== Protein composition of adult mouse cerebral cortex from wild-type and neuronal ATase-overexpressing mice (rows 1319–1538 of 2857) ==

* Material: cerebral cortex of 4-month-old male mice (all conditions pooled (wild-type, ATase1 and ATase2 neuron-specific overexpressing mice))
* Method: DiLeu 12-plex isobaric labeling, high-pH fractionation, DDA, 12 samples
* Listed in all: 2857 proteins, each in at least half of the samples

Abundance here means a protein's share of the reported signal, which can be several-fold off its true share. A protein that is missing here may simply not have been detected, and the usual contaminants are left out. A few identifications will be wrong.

Sltm: 0.021%; Khdrbs1: 0.021%; Bpgm: 0.021%; Inf2: 0.021%; Stim1: 0.021%; Emc1: 0.021%; Hcn1: 0.021%; Rap2a: 0.021%; Fbxo2: 0.021%; Gnl1: 0.021%; Lclat1: 0.021%; Tmod1: 0.021%; Pls3: 0.021%; Vamp2/Vamp3: 0.021%; Dlat: 0.021%; Map2k4: 0.021%; Ociad2: 0.021%; Ykt6: 0.021%; Fn1: 0.021%; Sult4a1: 0.021%; Rraga: 0.021%.
Acaa1a/Acaa1b: 0.021%; Dhrs1: 0.021%; Strn3: 0.021%; Rhog: 0.021%; Eml2: 0.021%; Snap47: 0.021%; Gucy1b1: 0.021%; Aldh4a1: 0.021%; Wnk1: 0.021%; Mmut: 0.021%; Atp6v1f: 0.021%; Gja1: 0.02%; Grk2: 0.02%; Ndufv2: 0.02%; Acsf2: 0.02%; Kif3a: 0.02%; Zc2hc1a: 0.02%; Tbcb: 0.02%; Ppp1r2: 0.02%; Bag6: 0.02%; Pld3: 0.02%.
Trp53i11: 0.02%; Lrrc57: 0.02%; Fubp1: 0.02%; Dusp3: 0.02%; Rps2: 0.02%; Sf1: 0.02%; Rps18: 0.02%; Aip: 0.02%; Nptxr: 0.02%; Uncharacterized protein C1orf198 homolog (Q8C3W1): 0.02%; Sh3bgrl3: 0.02%; Cox6b1: 0.02%; Hapln2: 0.02%; Rab7a: 0.02%; Cacna1c: 0.02%; Arhgap21: 0.02%; Lgi1: 0.02%; Cpm: 0.02%; Acss1: 0.02%; Ptges3: 0.02%; Thtpa: 0.02%.
Plcl2: 0.02%; Omg: 0.02%; Slc30a3: 0.02%; Ppp2r5a: 0.02%; Habp4: 0.02%; Dstn: 0.02%; Hmgb1: 0.02%; Msrb2: 0.02%; Sri: 0.02%; Rpl32: 0.02%; Anxa5: 0.02%; Atp5mk: 0.02%; Gabbr2: 0.02%; Snx4: 0.02%; Slc6a11: 0.02%; Ranbp1: 0.02%; Acyp1: 0.02%; Urod: 0.02%; Negr1: 0.02%; Cpne4: 0.02%; Rpl7: 0.02%.
Dlgap4: 0.02%; Psme1: 0.02%; Asrgl1: 0.02%; Nrdc: 0.02%; Canx: 0.02%; Brsk2: 0.019%; Timm13: 0.019%; Slc8a1: 0.019%; Cpne5: 0.019%; Elob: 0.019%; Eif3l: 0.019%; Osbp: 0.019%; Pde4a: 0.019%; Rdx: 0.019%; M6pr: 0.019%; Faf2: 0.019%; Actr10: 0.019%; Flot2: 0.019%; Snx12: 0.019%; Hcfc1: 0.019%; Ndufb3: 0.019%.
Lonp1: 0.019%; Ntng2: 0.019%; Ddx42: 0.019%; Plaa: 0.019%; Epn2: 0.019%; Ncam2: 0.019%; Glg1: 0.019%; Clpp: 0.019%; Rtn4ip1: 0.019%; Dtna: 0.019%; Psmd13: 0.019%; Lama1: 0.019%; Fn3krp: 0.019%; Eftud2: 0.019%; Entpd2: 0.019%; Ppm1h: 0.019%; Rab11fip5: 0.019%; Lmtk3: 0.019%; Calb2: 0.019%; Snx2: 0.019%; Fkbp8: 0.019%.
Rogdi: 0.019%; Gsr: 0.019%; Itsn2: 0.019%; P4hb: 0.019%; Ccdc136: 0.019%; Nectin1: 0.019%; Nipsnap1: 0.019%; Txnrd2: 0.019%; Me3: 0.019%; Rasgrf2: 0.019%; Trim9: 0.019%; Hnrnpul1: 0.019%; Mlst8: 0.018%; Hdac2/Hdac1: 0.018%; Akt1: 0.018%; Tsnax: 0.018%; Ptprz1: 0.018%; Dmxl1: 0.018%; Slc6a3: 0.018%; Rhob: 0.018%; Mrps7: 0.018%.
Rap1gap2: 0.018%; Fam136a: 0.018%; Aldh1b1: 0.018%; Osbpl8: 0.018%; Grik3: 0.018%; Ttc9b: 0.018%; Ppp1r1a: 0.018%; Rnf126: 0.018%; Asah1: 0.018%; Col4a2: 0.018%; Srpk2/Srpk3/Srpk1: 0.018%; Gmpr: 0.018%; Rab33b: 0.018%; Itch: 0.018%; Tomm40: 0.018%; Supt5h: 0.018%; Fah: 0.018%; Ppp1r12a: 0.018%; Idh1: 0.018%; Fermt2: 0.018%; Crocc: 0.018%.
Prodh: 0.018%; Eif2s1: 0.018%; Arl8a/Arl8b: 0.018%; Vps45: 0.018%; Cd34: 0.018%; Gpx1: 0.018%; Taldo1: 0.018%; Cpd: 0.018%; Aimp1: 0.018%; Bcat1: 0.018%; Hadhb: 0.018%; Mpp1: 0.018%; Exoc8: 0.018%; Xpnpep1: 0.018%; Tinagl1: 0.018%; Timm29: 0.018%; Snph: 0.018%; Plcg1: 0.018%; Kcnma1: 0.018%; Scamp1: 0.018%; Slc38a3: 0.018%.
Chl1: 0.018%; Clvs1: 0.018%; Csnk1g1: 0.018%; Dcun1d1: 0.018%; Elp3: 0.018%; Cacna1e: 0.017%; Acadm: 0.017%; Ufc1: 0.017%; Ttll12: 0.017%; Bclaf1: 0.017%; Dcaf7: 0.017%; Skic8: 0.017%; Prpsap2: 0.017%; Psmc3: 0.017%; Tnc: 0.017%; Psmd3: 0.017%; Tcof1: 0.017%; Hcn2: 0.017%; Asns: 0.017%; Poldip3: 0.017%; Msra: 0.017%.
Mprip: 0.017%; Vps11: 0.017%; Hsd17b11/Hsd17b13: 0.017%; Fry: 0.017%; Hnrnpc: 0.017%; Snrpd2: 0.017%; Fabp3: 0.017%; Ankfy1: 0.017%; Trim46: 0.017%; Nt5dc3: 0.017%.